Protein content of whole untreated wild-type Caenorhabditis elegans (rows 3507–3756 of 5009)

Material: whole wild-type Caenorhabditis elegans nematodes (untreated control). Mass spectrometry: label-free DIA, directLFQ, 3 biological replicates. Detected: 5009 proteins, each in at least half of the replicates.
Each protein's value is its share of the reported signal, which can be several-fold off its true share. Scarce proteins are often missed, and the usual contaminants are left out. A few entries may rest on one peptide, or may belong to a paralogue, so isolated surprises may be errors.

gene_name,name,abundance (ppm),detected_in
sec-20,Sec20 C-terminal domain-containing protein,6,3/3
bli-4,Endoprotease bli-4,6,3/3
dct-16,"DAF-16/FOXO Controlled, germline Tumor affecting",6,3/3
emb-30,Abnormal embryogenesis protein 30,6,3/3
mel-46,ATP-dependent RNA helicase,6,3/3
CELE_Y14H12B.2,SPK domain-containing protein,6,3/3
rba-1,Probable histone-binding protein rba-1,6,3/3
mesp-1,MEiotic SPindle,6,3/3
C49C3.8,SPK domain-containing protein,6,3/3
set-13,SET domain-containing protein,6,2/3
CELE_F16C3.2,DUF19 domain-containing protein,6,3/3
tag-250,Putative protein tag-250,5.9,3/3
CELE_D1086.11,DUF19 domain-containing protein,5.9,3/3
CELE_M04C3.1,SNF2 N-terminal domain-containing protein,5.9,3/3
lon-3,Cuticle collagen lon-3,5.9,3/3
pqn-70,Prion-like-(Q/N-rich)-domain-bearing protein,5.9,3/3
cox-6c,Mitochondrial cytochrome c oxidase subunit VIc/VIIs domain-containing protein,5.9,3/3
mrp-2,ABC-type glutathione-S-conjugate transporter,5.9,3/3
fli-1,Protein flightless-1 homolog,5.9,3/3
tdc-1,Tyrosine decarboxylase,5.9,3/3
pld-1,Phospholipase,5.9,3/3
Y39A1A.21,ATP synthase subunit C lysine N-methyltransferase,5.9,3/3
gpr-2,G-protein regulator 2,5.9,3/3
ttbk-2.1,non-specific serine/threonine protein kinase,5.9,3/3
cids-2,CID domain-containing protein,5.9,3/3
vms-1,tRNA endonuclease vms-1,5.9,3/3
mes-3,Polycomb protein mes-3,5.9,3/3
CELE_F28H1.4,MARVEL domain-containing protein,5.9,3/3
CELE_ZK185.3,Glycine N-acyltransferase-like protein,5.9,3/3
myo-6,Myosin motor domain-containing protein,5.9,3/3
serp-1.1,Stress-associated endoplasmic reticulum protein 2,5.8,3/3
lect-2,Leukocyte cell-derived chemotaxin-2 homolog,5.8,3/3
C06A1.3,Putative serine/threonine-protein phosphatase C06A1.3,5.8,3/3
CELE_Y20F4.8,DUF5641 domain-containing protein,5.8,3/3
CELE_Y47G6A.9,DNA-directed RNA polymerase III subunit,5.8,2/3
cah-6,Carbonic anhydrase,5.8,3/3
smg-3,MIF4G domain-containing protein,5.8,3/3
col-56,Col_cuticle_N domain-containing protein,5.8,3/3
vps-53,Vacuolar protein sorting-associated protein 53 homolog,5.8,2/3
C18E9.5,Conserved domain protein,5.8,3/3
odr-4,Odorant response abnormal protein 4,5.8,3/3
apc-2,Anaphase-promoting complex subunit 2,5.8,3/3
fpn-1.1,Solute carrier family 40 member,5.8,3/3
C01H6.4,Flavin-containing monooxygenase,5.8,3/3
gex-3,Membrane-associated protein gex-3,5.8,3/3
bmk-1,Kinesin-like protein,5.8,3/3
slc-25a26,Mitochondrial carrier protein PET8,5.8,3/3
mif-1,L-dopachrome isomerase,5.8,3/3
C24G6.8,Probable peptidyl-tRNA hydrolase 2,5.8,3/3
ras-1,GTP binding protein,5.8,3/3
thum-1,THUMP domain-containing protein,5.8,2/3
mat-1,Cell division cycle protein 27 homolog,5.8,3/3
egl-3,Neuroendocrine convertase 2,5.7,3/3
ints-8,INTegrator complex Subunit homolog,5.7,3/3
C08B11.9,Uncharacterized protein C08B11.9,5.7,3/3
CELE_Y71H2AM.20,Serine/threonine-protein phosphatase 2A activator,5.7,3/3
mrps-24,Small ribosomal subunit protein uS3m,5.7,3/3
CELE_Y66D12A.8,STING ER exit protein,5.7,3/3
pgp-14,P-glycoprotein 14,5.7,2/3
pph-2,Tyrosine-protein phosphatase domain-containing protein,5.7,3/3
laat-1,Lysosomal amino acid transporter 1,5.7,3/3
scpl-1,CTD small phosphatase-like protein 1,5.7,3/3
sig-7,Peptidyl-prolyl cis-trans isomerase sig-7,5.7,3/3
CELE_T28A11.2,T20D4.11-like domain-containing protein,5.7,3/3
parg-1,Poly(ADP-ribose) glycohydrolase 1,5.7,3/3
unc-96,CRE-UNC-96 protein,5.7,3/3
nduo-4,NADH-ubiquinone oxidoreductase chain 4,5.7,3/3
C17G1.2,Uncharacterized protein,5.7,3/3
swd-2.2,WD_REPEATS_REGION domain-containing protein,5.7,3/3
C08F8.2,"ATP-dependent RNA helicase SUV3 homolog, mitochondrial",5.6,3/3
ascc-1,K Homology domain-containing protein,5.6,3/3
dpy-10,Cuticle collagen dpy-10,5.6,3/3
alkb-1,Fe2OG dioxygenase domain-containing protein,5.6,3/3
cua-1,P-type Cu(+) transporter,5.6,3/3
C54D10.4,RDS/peripherin-like protein xRDS35,5.6,3/3
CELE_F23F1.5,Snurportin-1,5.6,3/3
iars-2,isoleucine--tRNA ligase,5.6,3/3
cec-3,Chromo domain-containing protein cec-3,5.6,3/3
unc-14,RUN domain-containing protein,5.6,2/3
mtrf-1L,"Probable peptide chain release factor 1, mitochondrial",5.6,3/3
C55A6.3,"DeHydrogenases, Short chain",5.6,3/3
lin-2,Protein lin-2,5.6,3/3
vps-45,Vacuolar protein sorting-associated protein 45,5.6,3/3
chat-1,CDC50 family protein chat-1,5.6,3/3
ess-2,Splicing factor ESS-2,5.6,3/3
C09G9.1,Rhomboid domain-containing protein,5.5,3/3
ttc-7,Tetratricopeptide repeat protein 7 N-terminal domain-containing protein,5.5,3/3
CELE_F55G1.1,Uncharacterized protein,5.5,3/3
F54F2.7,Uncharacterized protein F54F2.7,5.5,3/3
CELE_M116.5,Calponin homology domain-containing protein,5.5,3/3
F44E2.6,Probable methionine-R-sulfoxide reductase B,5.5,3/3
CELE_Y116A8C.27,ATP synthase mitochondrial F1 complex assembly factor 2,5.5,3/3
CELE_Y38C1AA.1,Phospholipid/glycerol acyltransferase domain-containing protein,5.5,3/3
ceeh-1,Epoxide hydrolase 1,5.5,3/3
crn-1,Flap endonuclease 1,5.5,3/3
mfap-1,Microfibrillar-associated protein 1,5.5,3/3
CELE_T04C9.1,Rho GTPase-activating protein 26,5.5,3/3
gpb-2,Guanine nucleotide-binding protein subunit beta-2,5.5,3/3
cdk-7,Cyclin-dependent kinase 7,5.5,3/3
pelo-1,Protein pelota homolog,5.5,3/3
prdx-6,Thioredoxin domain-containing protein,5.5,3/3
CELE_ZC395.4,Uncharacterized protein,5.5,3/3
CELE_Y48G10A.2,E3 ubiquitin-protein ligase UBR7,5.5,3/3
frl-1,GBD/FH3 domain-containing protein,5.5,3/3
timm-17B.1,Probable mitochondrial import inner membrane translocase subunit tim-17B.1,5.5,3/3
CELE_M01G12.9,Decapping nuclease,5.5,3/3
mpz-1,PDZ domain-containing protein,5.5,3/3
chmp-7,Charged multivesicular body protein 7,5.5,3/3
F33D4.4,Putative sphingolipid delta(4)-desaturase,5.5,3/3
pde-4,"Probable 3',5'-cyclic-AMP phosphodiesterase pde-4",5.4,3/3
C18D11.1,Uncharacterized protein,5.4,3/3
cdh-4,Cadherin-4,5.4,3/3
pdpr-1,DAO domain-containing protein,5.4,3/3
C28A5.1,Ig-like domain-containing protein,5.4,3/3
cogc-8,Conserved oligomeric Golgi complex subunit 8,5.4,3/3
tps-1,"Alpha,alpha-trehalose-phosphate synthase [UDP-forming] 1",5.4,3/3
cyp-35c1,CYtochrome P450 family,5.4,3/3
lag-1,Suppressor of hairless protein homolog,5.4,3/3
F25B5.5,CDK5RAP1-like protein,5.4,3/3
ubc-18,Ubiquitin-conjugating enzyme E2 ubc-18,5.4,3/3
trxr-1,Thioredoxin reductase 1,5.4,3/3
tba-7,Tubulin alpha chain,5.4,3/3
coq-4,"Ubiquinone biosynthesis protein coq-4, mitochondrial",5.4,3/3
srp-2,Serpin domain-containing protein,5.4,3/3
spn-4,PIP-1,5.4,3/3
metl-9,DREV methyltransferase,5.4,3/3
ugt-11,glucuronosyltransferase,5.4,3/3
E02H1.1,Probable dimethyladenosine transferase,5.4,3/3
nuaf-1,"Probable complex I intermediate-associated protein 30, mitochondrial",5.3,3/3
col-14,Cuticle collagen 14,5.3,3/3
phm-2,Pharyngeal muscle protein 2,5.3,3/3
nsy-4,Clc-like protein,5.3,3/3
CELE_T23B3.1,Movement protein,5.3,3/3
golg-4,GRIP domain-containing protein,5.3,3/3
ttr-30,TransThyretin-Related family domain,5.3,3/3
C46A5.6,Uncharacterized protein,5.3,3/3
pcf-11,Polyadenylation and cleavage factor homolog 11,5.3,3/3
ipp-5,"Probable type I inositol 1,4,5-trisphosphate 5-phosphatase",5.3,3/3
F25B5.3,Putative cytosolic 5'-nucleotidase 3,5.3,3/3
cpsf-1,Probable cleavage and polyadenylation specificity factor subunit 1,5.3,3/3
sym-3,C2 NT-type domain-containing protein,5.3,3/3
pigs-1,GPI transamidase component PIG-S,5.3,3/3
ucp-4,UnCoupling Protein (Mitochondrial substrate carrier),5.3,3/3
CELE_T09F3.2,Carrier protein (C2),5.3,3/3
CELE_F17E9.4,TransThyretin-Related family domain,5.3,3/3
CELE_Y43F8C.7,ER membrane protein complex subunit 10,5.3,3/3
mat-2,Anaphase-promoting complex subunit 1,5.2,3/3
pole-4,Transcription factor CBF/NF-Y/archaeal histone domain-containing protein,5.2,3/3
CELE_T10B5.7,Fungal lipase-type domain-containing protein,5.2,3/3
rsd-3,ENTH domain-containing protein,5.2,3/3
xpb-1,General transcription and DNA repair factor IIH helicase/translocase subunit XPB,5.2,3/3
CELE_F26A1.1,Non-structural maintenance of chromosomes element 4,5.2,3/3
trip-4,ASC-1,5.2,3/3
rcq-5,ATP-dependent DNA helicase,5.2,3/3
CELE_R05H10.3,Dot/Icm T4SS effector,5.2,3/3
rexd-1,Minor tail protein,5.2,3/3
F32A5.4,Uncharacterized protein F32A5.4,5.2,3/3
CELE_Y49E10.21,RAD50-interacting protein 1,5.2,3/3
CELE_H40L08.1,UBX domain-containing protein,5.2,3/3
puf-6/puf-7,Pumilio domain-containing protein 6,5.2,3/3
tcab-1,WD_REPEATS_REGION domain-containing protein,5.2,3/3
acs-7,Acyl-CoA synthetase 7,5.2,3/3
sur-7,SUppressor of activated let-60 Ras,5.2,3/3
tif-1A,RNA polymerase I-specific transcription initiation factor tif-1A,5.2,3/3
C53B7.2,TIL domain-containing protein,5.1,3/3
CELE_K01G5.8,Protein FAM32A,5.1,3/3
CELE_F49E8.7,BACK domain-containing protein,5.1,3/3
skr-3,Skp1-related protein,5.1,3/3
pho-13,Intestinal acid PHOsphatase,5.1,3/3
CELE_Y41D4A.6,"Glutamyl-tRNA(Gln) amidotransferase subunit A, mitochondrial",5.1,3/3
sst-20,Sperm Specific Transcript,5.1,3/3
F37A4.6,Uncharacterized protein F37A4.6,5.1,3/3
rig-3,Neuronal immunoglobulin domain-containing protein rig-3,5.1,3/3
soc-2,Leucine-rich repeat protein soc-2,5.1,3/3
cest-10,Carboxylesterase type B domain-containing protein,5.1,3/3
CELE_T22C1.9,Uncharacterized protein,5.1,3/3
wdr-23,DDB1- and CUL4-associated factor 11 homolog,5.1,3/3
mmad-1,"Methylmalonic aciduria and homocystinuria type D homolog, mitochondrial",5.1,3/3
CELE_Y75B8A.24,1-phosphatidylinositol 4-kinase,5.1,3/3
dcp-66,Transcription factor dcp-66,5.1,3/3
CELE_F52E1.14,ZP domain-containing protein,5.1,3/3
ssp-34/ssp-31,Sperm-specific class P protein 34,5.1,3/3
oxa-1,Membrane insertase YidC/Oxa/ALB C-terminal domain-containing protein,5.1,3/3
CELE_R03E9.2,Glycosyl hydrolase family 63 C-terminal domain-containing protein,5.1,3/3
CELE_ZK809.5,Cilia- and flagella-associated protein 157,5,2/3
CELE_Y54G2A.45,Fungal lipase-type domain-containing protein,5,3/3
ndab-1,Acyl carrier protein,5,3/3
cdc-37,Probable Hsp90 co-chaperone cdc37,5,3/3
sta-1,Signal transducer and activator of transcription 1,5,3/3
poml-3,SMP-30/Gluconolactonase/LRE-like region domain-containing protein,5,3/3
adm-2,Disintegrin and metalloproteinase domain-containing protein adm-2,5,2/3
air-2,Aurora/IPL1-related protein kinase 2,5,3/3
sdpn-1,SH3 domain-containing protein,5,3/3
vps-33.1,Vacuolar protein sorting-associated protein 33A,5,3/3
mdt-15,Mediator of RNA polymerase II transcription subunit 15,5,3/3
C27D8.4,NAD-dependent epimerase/dehydratase domain-containing protein,5,3/3
spin-1,Major facilitator superfamily (MFS) profile domain-containing protein,5,3/3
gtf-2f2,General transcription factor IIF subunit 2,5,3/3
mig-14,Protein wntless homolog,5,3/3
F29A7.6,Protein F29A7.6,5,3/3
lin-33,Ras-associating domain-containing protein,5,3/3
tmd-2,Tropomodulin,5,3/3
pir-2,Probable tyrosine-protein phosphatase pir-2,4.9,3/3
F42H10.6,Putative esterase F42H10.6,4.9,3/3
orc-3,ORC_WH_C domain-containing protein,4.9,3/3
wip-1,WH2 domain-containing protein,4.9,3/3
CELE_F02D8.4,Peptidase M14 carboxypeptidase A domain-containing protein,4.9,3/3
CELE_F59A3.12,MIF4G domain-containing protein,4.9,3/3
cytb-5.1,Cytochrome b5,4.9,3/3
gei-4,BZIP domain-containing protein,4.9,3/3
rbm-12,RRM domain-containing protein,4.9,3/3
mboa-3,Lysophospholipid acyltransferase,4.9,3/3
hda-5,Histone deacetylase domain-containing protein,4.9,3/3
C45G9.8,Uncharacterized protein C45G9.8,4.8,2/3
ugt-25,UDP-glucuronosyltransferase,4.8,3/3
mdf-2,Mitotic spindle assembly checkpoint protein MAD2A,4.8,3/3
CELE_F07A11.4,ubiquitinyl hydrolase 1,4.8,3/3
psf-3,DNA replication complex GINS protein PSF3,4.8,3/3
kcc-2,K+/Cl-Cotransporter,4.8,3/3
arp-11,Actin-related protein 10,4.8,3/3
elc-1,Elongin-C,4.8,3/3
mut-7,Exonuclease mut-7,4.8,3/3
lin-24,CABIT domain-containing protein,4.8,3/3
lact-4,Beta-lactamase-related domain-containing protein,4.8,3/3
sec-61.G,Protein transport protein Sec61 subunit gamma,4.8,2/3
CELE_Y37D8A.3,Abnormal cell migration protein 18-like fibronectin type I domain-containing protein,4.8,3/3
C23H5.8,Reelin domain-containing protein,4.8,3/3
hyl-2,Ceramide synthase hyl-2,4.8,3/3
npp-11,Nsp1_C domain-containing protein,4.8,3/3
C29F7.3,UMP-CMP kinase 1,4.8,3/3
cest-35.1,Carboxylic ester hydrolase,4.8,3/3
F44B9.5,Lipid droplet-regulating VLDL assembly factor AUP1 homolog,4.7,3/3
CELE_K02F6.7,Tudor domain-containing protein,4.7,3/3
dcap-1,mRNA-decapping enzyme 1,4.7,3/3
wbp-2,GRAM domain-containing protein,4.7,3/3
col-120,Nematode cuticle collagen N-terminal domain-containing protein,4.7,3/3
fbxa-64,F-box domain-containing protein,4.7,3/3
CELE_D1005.2,UTP--glucose-1-phosphate uridylyltransferase,4.7,3/3
rei-2,Guanine nucleotide exchange factor rei-2,4.7,3/3
CELE_Y45G5AM.3,FBA_2 domain-containing protein,4.7,3/3
CELE_T04A11.2,Phenazine biosynthesis-like domain-containing protein,4.7,3/3
arl-1,ADP-ribosylation factor-like protein 1,4.7,3/3
polh-1,DNA polymerase eta,4.7,2/3
C30F12.5,AbLIM_anchor domain-containing protein,4.7,3/3
CELE_W09G3.7,Williams-Beuren syndrome chromosomal region 16 protein,4.7,3/3
nlp-66,Neuropeptide-Like Protein,4.7,2/3
fmo-5,Flavin-containing monooxygenase,4.7,3/3
col-106,Nematode cuticle collagen N-terminal domain-containing protein,4.7,3/3
ebp-2,Calponin homology domain-containing protein,4.7,2/3
F13E6.1,Uncharacterized protein F13E6.1,4.7,3/3